== Trypanosoma cruzi Glucose-regulated protein 78 (TCDM_08367) ==

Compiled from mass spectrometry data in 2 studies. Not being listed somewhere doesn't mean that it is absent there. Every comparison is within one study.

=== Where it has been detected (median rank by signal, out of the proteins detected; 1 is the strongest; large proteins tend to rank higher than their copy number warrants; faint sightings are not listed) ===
- cultured cells (Trypanosoma cruzi with Rattus norvegicus): #5 of 3100 (1 study)
- cultured cells: #16 of 3400 (2 studies, 13 to 18)

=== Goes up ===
- amastigotes vs epimastigotes [Trypanosoma cruzi Sylvio X10 amastigotes purified from infected H9-C2 cardiomyocyte cultures vs Trypanosoma cruzi Sylvio X10 epimastigotes from axenic culture]: 1.9× (n=4)
- cell-derived trypomastigotes vs epimastigotes [Trypanosoma cruzi Sylvio X10 cell culture-derived trypomastigotes from infected H9-C2 cardiomyocyte cultures vs Trypanosoma cruzi Sylvio X10 epimastigotes from axenic culture]: 2.1× (n=4)

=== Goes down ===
- metacyclic trypomastigotes vs epimastigotes [Trypanosoma cruzi Sylvio X10 metacyclic trypomastigotes purified from culture vs Trypanosoma cruzi Sylvio X10 epimastigotes from axenic culture]: 1.3× (n=4)